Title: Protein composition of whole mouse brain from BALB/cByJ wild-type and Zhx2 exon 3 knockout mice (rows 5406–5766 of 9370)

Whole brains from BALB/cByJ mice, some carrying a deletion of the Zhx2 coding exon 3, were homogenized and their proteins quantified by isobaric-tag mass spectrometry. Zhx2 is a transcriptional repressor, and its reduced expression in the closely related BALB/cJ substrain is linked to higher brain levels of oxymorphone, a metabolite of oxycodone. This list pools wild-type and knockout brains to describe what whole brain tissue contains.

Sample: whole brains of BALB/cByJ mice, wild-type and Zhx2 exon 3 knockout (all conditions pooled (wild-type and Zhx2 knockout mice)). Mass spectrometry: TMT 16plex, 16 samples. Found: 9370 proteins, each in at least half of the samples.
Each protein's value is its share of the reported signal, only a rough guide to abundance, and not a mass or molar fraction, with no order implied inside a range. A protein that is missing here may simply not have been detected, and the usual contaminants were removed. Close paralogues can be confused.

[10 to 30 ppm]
gene name	accession
Aaas	P58742
Abca8b	Q8K440
Abcb6	Q9DC29
Abracl	Q4KML4
Acot2	Q9QYR9
Acox3	Q9EPL9
Actr6	Q9D864
Adam15	O88839
Adck2	Q6NSR3
Adcy6	Q01341
Adgrg1	Q8K209
Agpat1	O35083
Ahsg	P29699
Akap7	Q7TN79
Aktip	Q64362
Alg11	Q3TZM9
Amotl1	Q9D4H4
Anapc13	Q8R034
Ankrd46	Q8BTZ5
Apoc1	P34928
Arel1	Q8CHG5
Arhgef6	Q8K4I3
Arid4b	A2CG63
Arl4c	P61208
Arl6ip1	Q9JKW0
Armc9	Q9D2I5
Armcx2	Q6A058
Asb13	Q8VBX0
Atp7a	Q64430
Atxn3	Q9CVD2
Azi2	Q9QYP6
Bag4	Q8CI61
Bcar3	Q9QZK2
Bcl11b	Q99PV8
Bcl7a	Q9CXE2
Bdh2	Q8JZV9
Bnip3l	Q9Z2F7
Bola3	Q8CEI1
Brd8	Q8R3B7
C1qtnf4	Q8R066
Capg	P24452
Casp6	O08738
Castor2	Q8CAB8
Cavin3	Q91VJ2
Cbx1	P83917
Ccdc12	Q8R344
Ccdc50	Q810U5
Cdc34	Q8CFI2
Cdh4	P39038
Cdh5	P55284
Cep290	Q6A078
Cfdp1	O88271
Chac2	Q9CQG1
Chrm3	Q9ERZ3
Cldnd1	Q9CQX5
Clstn2	Q9ER65
Cmtm5	Q9D6G9
Col1a2	Q01149
Commd9	Q8K2Q0
Cox6a1	P43024
Creld1	Q91XD7
Crppa	Q5RJG7
Cstf2t	Q8C7E9
Cth	Q8VCN5
Cxadr	P97792
Cyb5r4	Q3TDX8
Dact3	Q0PHV7
Dclk3	Q8BWQ5
Dcx	O88809
Ddx24	Q9ESV0
Dgcr8	Q9EQM6
Dhrs11	Q3U0B3
Dimt1	Q9D0D4
Dipk1b	Q99ML4
Dixdc1	Q80Y83
Dmap1	Q9JI44
Dnajc12	Q9R022
Dnttip2	Q8R2M2
Dph7	Q9CYU6
Dtx3	Q80V91
Dusp23	Q6NT99
Dynlt3	P56387
Ecd	Q9CS74
Efnb1	P52795
Ehhadh	Q9DBM2
Eif2ak4	Q9QZ05
Elmod2	Q8BGF6
Epb42	P49222
Epha5	Q60629
Ephb6	O08644
Erich5	Q8K0S2
Fam117b	Q3U3E2
Fam20b	Q8VCS3
Fbxl4	Q8BH70
Fbxo7	Q3U7U3
Fmo1	P50285
Foxg1	Q60987
Foxo3	Q9WVH4
Foxred1	Q3TQB2
Fxyd6	Q9D164
Gabrb1	P50571
Galt	Q03249
Gas2	P11862
Gatad2a	Q8CHY6
Gatd1	Q8BFQ8
Gbp7	Q91Z40
Gdpd5	Q640M6
Glcci1	Q8K3I9
Glce	Q9EPS3
Gnai3	Q9DC51
Gng11	P61953
Gpatch1	Q9DBM1
Gpatch8	A2A6A1
Gpkow	Q56A08
Gpld1	O70362
Gps2	Q921N8
Grik5	Q61626
Grin3a	A2AIR5
Gtpbp4	Q99ME9
Helz	Q6DFV5
Hemk2	Q6SKR2
Hexim1	Q8R409
Hhatl	Q9D1G3
Hk2	O08528
Hrh1	P70174
Hsd17b7	O88736
Hykk	Q5U5V2
Hypk	Q9CR41
Ift88	Q61371
Igfn1	Q3KNY0
Ints9	Q8K114
Itfg1	Q99KW9
Kat8	Q9D1P2
Kcnab3	P97382
Kcnb2	A6H8H5
Kcnj4	P52189
Khnyn	Q80U38
Kif16b	B1AVY7
Klc3	Q91W40
Klhdc7a	A2APT9
Klhl9	Q6ZPT1
Kmt2a	P55200
Lamp1	P11438
Lamtor5	Q9D1L9
Ldhd	Q7TNG8
Lemd2	Q6DVA0
Lgi4	Q8K1S1
Limk2	O54785
Lrch2	Q3UMG5
Lrfn1	Q2WF71
Lrfn4	Q80XU8
Lrrc20	Q8CI70
Lrrc4c	Q8C031
Lsm7	Q9CQQ8
Lyplal1	Q3UFF7
Lyrm7	Q9DA03
Mad2l1bp	Q9DCX1
Man2b1	O09159
Manba	Q8K2I4
Mapk14	P47811
Mavs	Q8VCF0
Mb21d2	Q8C525
Mdm1	Q9D067
Mdp1	Q9D967
Med1	Q925J9
Med16	Q6PGF3
Men1	O88559
Met	P16056
Mettl3	Q8C3P7
Mlst8	Q9DCJ1
Mocs1	Q5RKZ7
Morc3	F7BJB9
Morf4l1	P60762
Mpped2	Q9CZJ0
Mrm1	Q99J25
Mrpl32	Q9DCI9
Mrpl53	Q9D1H8
Mrpl9	Q99N94
Mrps18a	Q99N85
Mta3	Q924K8
Mtatp8	P03930
Mtcl2	E1U8D0
Mto1	Q923Z3
Mtrr	Q8C1A3
Mydgf	Q9CPT4
Myorg	Q69ZQ1
Nab2	Q61127
Ncbp3	Q8BZR9
Nelfe	P19426
Neto1	Q8R4I7
Nfkb2	Q9WTK5
Nhsl1	Q8CAF4
Nkiras2	Q9CR56
Nol11	Q8BJW5
Nol3	Q9D1X0
Npepl1	Q6NSR8
Npy	P57774
Nrf1	Q9WU00
Nrip2	Q9JHR9
Ntan1	Q64311
Ntmt1	Q8R2U4
Nuak1	Q641K5
Nubp2	Q9R061
Otud6b	Q8K2H2
P2rx7	Q9Z1M0
P4htm	Q8BG58
Pak4	Q8BTW9
Papss2	O88428
Pard6b	Q9JK83
Parvb	Q9ES46
Pcdh8	Q7TSK3
Pdia5	Q921X9
Pdlim3	O70209
Pdzd11	Q9CZG9
Pex6	Q99LC9
Phax	Q9JJT9
Phyh	O35386
Pkia	P63248
Plaat3	Q8R3U1
Plcd3	Q8K2J0
Plscr1	Q9JJ00
Podxl2	Q8CAE9
Ppil3	Q9D6L8
Ppp1r14a	Q91VC7
Ppp1r17	Q9Z2E4
Ppp1r3f	Q9JIG4
Ppp4c	P97470
Prag1	Q571I4
Prorsd1	Q9D820
Prr12	E9PYL2
Psmb8	P28063
Psmg2	Q9EST4
Ptpn13	Q64512
Pum3	Q8BKS9
Q8VE95	Q8VE95
Q91WE4	Q91WE4
Rab28	Q99KL7
Rabac1	Q9Z0S9
Rabl3	Q9D4V7
Ralgps1	A2AR50
Rapgef3	Q8VCC8
Rasip1	Q3U0S6
Raver1	Q9CW46
Rbl2	Q64700
Rbm8a	Q9CWZ3
Rbx1	P62878
Rcan2	Q9JHG2
Rcor1	Q8CFE3
Rdh13	Q8CEE7
Rela	Q04207
Rfk	Q8CFV9
Rgs7bp	Q8BQP9
Rhpn2	Q8BWR8
Riok3	Q9DBU3
Riox1	Q9JJF3
Rmdn2	Q8BSE0
Rnf126	Q91YL2
Romo1	P60603
Rpe	Q8VEE0
Rpgrip1l	Q8CG73
Rps25	P62852
Rragb	Q6NTA4
Rrm2b	Q6PEE3
Rrp9	Q91WM3
Rsrc1	Q9DBU6
Rsrc2	A2RTL5
Rusf1	Q91W34
Rwdd1	Q9CQK7
Rxrb	P28704
Saal1	Q9D2C2
Saraf	Q8R3Q0
Scaf1	Q5U4C3
Scaf4	Q7TSH6
Scn3a	A2ASI5
Sco2	Q8VCL2
Sec61a1	P61620
Septin10	Q8C650
Serpina3n	Q91WP6
Setd1a	E9PYH6
Setdb1	O88974
Sfswap	Q3USH5
Sh2d3c	Q9QZS8
Sh3bp4	Q921I6
Shmt1	P50431
Sin3b	Q62141
Slain1	Q68FF7
Slc12a7	Q9WVL3
Slc13a3	Q91Y63
Slc41a3	Q921R8
Slc4a2	P13808
Slc6a3	Q61327
Slc7a11	Q9WTR6
Smim20	D3Z7Q2
Smim8	Q9CQQ0
Smyd3	Q9CWR2
Snap23	O09044
Snrnp27	Q8K194
Snx18	Q91ZR2
Sox2	P48432
Sparc	P07214
Spata13	Q5DU57
Spg21	Q9CQC8
Spock3	Q8BKV0
Spry2	Q9QXV8
Srbd1	Q497V5
Ssu72	Q9CY97
St8sia3	Q64689
Stard7	Q8R1R3
Steap3	Q8CI59
Stk38	Q91VJ4
Stn1	Q8K2X3
Stox2	Q499E5
Stum	Q0VBF8
Stx18	Q8VDS8
Sugp1	Q8CH02
Svip	Q3UZP4
Syt13	Q9EQT6
Tab3	Q571K4
Tapt1	Q4VBD2
Timm8b	P62077
Tle3	Q08122
Tmem121b	Q99MX7
Tmem143	Q8VD26
Tmem169	Q8BG50
Tmem209	Q8BRG8
Tmem229a	B9EJI9
Tnfaip8	Q921Z5
Tox4	Q8BU11
Tpbg	Q9Z0L0
Tpm2	P58774
Trappc2	Q9CQP2
Triap1	Q9D8Z2
Trim67	Q505D9
Trpm1	Q2TV84
Trpm7	Q923J1
Tspyl4	Q8VD63
Tssc4	Q9JHE7
Ttll1	Q91V51
Tubb2b	Q9CWF2
Tulp4	Q9JIL5
Tusc2	Q9WVF8
Ube2g2	P60605
Ubqln4	Q99NB8
Uhrf2	Q7TMI3
Usp33	Q8R5K2
Ust	Q8BUB6
Utp11	Q9CZJ1
Utp15	Q8C7V3
Virma	A2AIV2
Vmp1	Q99KU0
Vps37c	Q8R105
Wdr12	Q9JJA4
Wdr43	Q6ZQL4
Xkr4	Q5GH67
Yeats4	Q9CR11
Zc3hc1	Q80YV2
Zdhhc20	Q5Y5T1
Zfpm2	Q8CCH7
Znf622	Q91VY9
Znf687	Q9D2D7
Znf830	Q8R1N0